Serum metabolites after a 16 h fast versus the fed state in SIRT6-overexpressing male mice

SIRT6 is a chromatin-associated NAD+-dependent deacylase that represses glycolytic genes. Its overexpression extends lifespan in male mice. Serum from 15-month-old male SIRT6-transgenic mice was compared after a 16 h fast and in the fed state.

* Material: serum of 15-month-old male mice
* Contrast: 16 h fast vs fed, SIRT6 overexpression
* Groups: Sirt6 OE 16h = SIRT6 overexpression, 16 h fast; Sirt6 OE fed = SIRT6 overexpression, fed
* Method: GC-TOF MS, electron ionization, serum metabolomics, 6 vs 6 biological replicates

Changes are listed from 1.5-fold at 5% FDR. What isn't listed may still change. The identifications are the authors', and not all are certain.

Of 129 compounds tested, 14 were higher and 18 lower in “Sirt6 OE 16h” than in “Sirt6 OE fed”.

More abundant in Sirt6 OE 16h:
{"metabolite": "N-Acetylglycine", "fold_change": "6.1-fold", "same_direction_in": "6/6"}
{"metabolite": "3-Hydroxybutyric acid", "fold_change": "5.9-fold", "same_direction_in": "6/6"}
{"metabolite": "p-Tolyl glucuronide", "fold_change": "5.3-fold", "same_direction_in": "6/6"}
{"metabolite": "Palmitoleic acid", "fold_change": "2.9-fold", "same_direction_in": "6/6"}
{"metabolite": "Mannose", "fold_change": "2.9-fold", "same_direction_in": "6/6"}
{"metabolite": "2,3-Dihydroxybutanoic acid", "fold_change": "2.4-fold", "same_direction_in": "6/6"}
{"metabolite": "2-Hydroxybutyric acid", "fold_change": "2.3-fold", "same_direction_in": "6/6"}
{"metabolite": "Oleic acid", "fold_change": "2.1-fold", "same_direction_in": "6/6"}
{"metabolite": "Linoleic acid", "fold_change": "2.1-fold", "same_direction_in": "6/6"}
{"metabolite": "Phosphate", "fold_change": "2-fold", "same_direction_in": "6/6"}
{"metabolite": "N-Methylalanine", "fold_change": "1.8-fold", "same_direction_in": "6/6"}
{"metabolite": "Arachidonic acid", "fold_change": "1.6-fold", "same_direction_in": "6/6"}
{"metabolite": "Fucose", "fold_change": "1.6-fold", "same_direction_in": "6/6"}
{"metabolite": "Hexuronic acid", "fold_change": "1.5-fold", "same_direction_in": "6/6"}

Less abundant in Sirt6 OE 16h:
{"compound": "Pinitol", "fold_change": "15-fold", "same_direction_in": "6/6"}
{"compound": "Glycerol 3-galactoside", "fold_change": "13-fold", "same_direction_in": "6/6"}
{"compound": "Hydrocinnamic acid", "fold_change": "6.3-fold", "same_direction_in": "6/6"}
{"compound": "Hippuric acid", "fold_change": "4.6-fold", "same_direction_in": "6/6"}
{"compound": "Inosine", "fold_change": "2.9-fold", "same_direction_in": "5/6"}
{"compound": "Gluconic acid", "fold_change": "2.6-fold", "same_direction_in": "6/6"}
{"compound": "Indole-3-acetic acid", "fold_change": "2.5-fold", "same_direction_in": "6/6"}
{"compound": "Xylose", "fold_change": "2.2-fold", "same_direction_in": "6/6"}
{"compound": "Proline", "fold_change": "2.1-fold", "same_direction_in": "6/6"}
{"compound": "Ornithine", "fold_change": "2-fold", "same_direction_in": "6/6"}
{"compound": "Lyxose", "fold_change": "1.8-fold", "same_direction_in": "6/6"}
{"compound": "Valine", "fold_change": "1.8-fold", "same_direction_in": "6/6"}
{"compound": "Tryptophan", "fold_change": "1.8-fold", "same_direction_in": "6/6"}
{"compound": "Threonine", "fold_change": "1.7-fold", "same_direction_in": "6/6"}
{"compound": "Tyrosine", "fold_change": "1.7-fold", "same_direction_in": "6/6"}
{"compound": "Arabitol", "fold_change": "1.7-fold", "same_direction_in": "6/6"}
{"compound": "Lyxitol", "fold_change": "1.6-fold", "same_direction_in": "6/6"}
{"compound": "Phenylalanine", "fold_change": "1.5-fold", "same_direction_in": "6/6"}

N-Acetylglycine and 3-hydroxybutyrate increase the most, together with 2-hydroxybutyric acid and free fatty acids. Among the falls, pinitol and glycerol 3-galactoside are the steepest, consistent with clearance of chow-derived plant compounds, and inosine and several amino acids also decrease.